== Collagen alpha-3(VI) chain-like protein (ROHU_018803), Labeo rohita ==

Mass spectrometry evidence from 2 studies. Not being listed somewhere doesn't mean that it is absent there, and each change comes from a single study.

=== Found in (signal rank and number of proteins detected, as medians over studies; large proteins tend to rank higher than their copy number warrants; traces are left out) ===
kidney (Labeo rohita with Edwardsiella tarda)  rank 1 of 660 (1 study)
intestine  rank 3 of 2000 (1 study)
kidney  rank 2 of 820 (1 study)